**Tmod1 (Tropomodulin-1) in Rattus norvegicus [P70567]**

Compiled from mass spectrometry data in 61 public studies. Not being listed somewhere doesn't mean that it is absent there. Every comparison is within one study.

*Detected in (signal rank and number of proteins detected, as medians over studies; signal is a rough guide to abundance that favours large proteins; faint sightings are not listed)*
heart ventricle; no. 220 of 2100 (1 study)
heart left ventricle; no. 320 of 3300 (5 studies, 290 to 510)
atrial cardiomyocytes; no. 510 of 4400 (1 study)
heart; no. 360 of 2000 (11 studies, middle half 290 to 390)
gastrocnemius muscle; no. 210 of 400 (1 study)
trigeminal ganglion; no. 780 of 4800 (1 study)
primitive heart tube; no. 990 of 7100 (1 study)
cardiomyocytes; no. 760 of 3500 (4 studies, 650 to 1400)
skeletal muscle; no. 660 of 2600 (2 studies, 530 to 800)
plantaris muscle; no. 520 of 1100 (1 study)
bone marrow mesenchymal stromal cells; no. 1400 of 7300 (1 study)
medial prefrontal cortex; no. 1300 of 4500 (1 study)
visual cortex; no. 860 of 1900 (1 study)
blood; no. 770 of 1400 (1 study)
muscle; no. 860 of 1400 (1 study)
lung; no. 1900 of 5100 (3 studies, 1800 to 3000)
brain; no. 1600 of 3300 (5 studies, 1200 to 2700)
right ventricle; no. 1600 of 3200 (2 studies, 260 to 2900)
neocortex; no. 1700 of 3300 (1 study)
frontal cortex; no. 2300 of 5800 (2 studies, 1600 to 3100)
spermatids; no. 2000 of 4200 (1 study)
cerebellum molecular layer; no. 2300 of 5100 (1 study)
hippocampus; no. 2300 of 4800 (7 studies, 1700 to 3200)
testis; no. 1800 of 2900 (3 studies, 1600 to 2400)
Sertoli cells; no. 2200 of 4400 (1 study)
lateral septum; no. 2100 of 3800 (1 study)
spermatocytes; no. 2400 of 4300 (1 study)
spinal cord; no. 3000 of 6200 (3 studies, 2900 to 3600)
INS-1E cells; no. 3900 of 10000 (1 study)
cerebellar white matter; no. 2700 of 4900 (1 study)
cerebral cortex; no. 2500 of 3900 (1 study)
neurointermediate lobe of pituitary; no. 3500 of 7300 (2 studies, 3400 to 3600)
left atrium; no. 3200 of 5600 (1 study)
right atrium; no. 3500 of 5700 (1 study)
medial amygdala; no. 3100 of 4500 (1 study)
left ventricle; no. 3400 of 5400 (1 study)
heart primordium; no. 4700 of 7200 (1 study)

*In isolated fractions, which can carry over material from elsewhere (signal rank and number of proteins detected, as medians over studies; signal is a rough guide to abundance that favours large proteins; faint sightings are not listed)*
right ventricle, mitochondria; no. 520 of 2500 (1 study)
INS-1E cells, nucleus; no. 1100 of 9300 (1 study)
frontal cortex, synaptosomes; no. 1800 of 6700 (1 study)

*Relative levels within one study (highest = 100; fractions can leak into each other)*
heart 100, skeletal muscle 53, brain 11, testis 7, down to spleen 3
skeletal muscle 100, lung 33, testis 26, kidney 9
fractions of INS-1E cells: nucleus 100, whole 13, cytoplasm 11, membranes 3

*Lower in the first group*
right cerebral cortex of adult rats | MCAO with 14 days reperfusion vs sham | 1.6× (n=4)
rat INS-1E insulinoma cells | thapsigargin 200 nM (24 h) vs untreated | 1.7× (n=2)

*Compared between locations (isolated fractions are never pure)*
Rattus norvegicus | cardiac fibroblasts vs cardiomyocytes | quantified only in cardiomyocytes (n=3)
femoral bone tissue of rats | defect callus with scaffold vs contralateral bone, diabetic rats, 21 days | 1.4× higher (n=4)
Rattus norvegicus INS-1E cells | membrane fraction vs total lysate | 4.5× lower (n=3)
Rattus norvegicus INS-1E cells | nucleus vs total lysate | 7.6× higher (n=3)
Rattus norvegicus | liver vs brain | quantified only in brain (n=8, technical repeats)
Rattus norvegicus | lung vs kidney | 3.3× higher (n=4)
Rattus norvegicus | skeletal muscle vs liver, both fresh frozen | quantified only in muscle frozen (n=4)
Rattus norvegicus | leg muscle vs kidney | 12× higher (n=4)
Rattus norvegicus | testis vs kidney | 2.9× higher (n=4)